**Interferon regulatory factor 1 (Irf1), Mus musculus**

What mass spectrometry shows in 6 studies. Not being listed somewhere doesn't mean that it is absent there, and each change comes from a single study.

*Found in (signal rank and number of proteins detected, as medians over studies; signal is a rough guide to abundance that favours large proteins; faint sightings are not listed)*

* colon epithelial cells [rank 5400 of 7700 (1 study)]

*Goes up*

* LPS and IL-4 (24 h) vs naive [CD19+ B cells sorted from lymph nodes of adult C57BL/6 mice]: 7.3x (n=3)
* anti-CD40 (40 h) vs naive [B cells purified from lymph nodes of adult C57BL/6 mice]: 9.2x (n=3)
* anti-CD40 + IL-4 (40 h) vs naive [B cells purified from lymph nodes of adult C57BL/6 mice]: 17x (n=3)
* anti-IgM (40 h) vs naive [B cells purified from lymph nodes of adult C57BL/6 mice]: 2.4x (n=3)
* anti-IgM + anti-CD40 (40 h) vs naive [B cells purified from lymph nodes of adult C57BL/6 mice]: 15x (n=3); this study has 2 more such comparisons
* CD3/CD28 activation for 24 h vs non-stimulated, empty vector [primary CD4+ T cells from mice transduced with an empty vector]: 1.7x (n=4)
* CD3/CD28 stimulation for 48 h vs not stimulated, Foxk1 knockout [CD8+ T cells from wild-type mice]: 3.1x (n=4)
* wild-type C. rodentium-attached cells (6 dpi) vs uninfected [EpCAM+ colonic epithelial cells sorted from distal colon of C57BL/6 mice]: 2.2x (n=3)
* CRM12 C. rodentium-attached cells (6 dpi) vs uninfected [EpCAM+ colonic epithelial cells sorted from distal colon of C57BL/6 mice]: 1.3x (n=3)
* C. rodentium-attached vs non-attached cells, wild-type infection at 6 dpi [EpCAM+ colonic epithelial cells sorted from distal colon of C57BL/6 mice]: 1.7x (n=3)
* wild-type Citrobacter rodentium infection vs uninfected [intestinal epithelial cells isolated from the colon of mice]: 2.2x (n=2)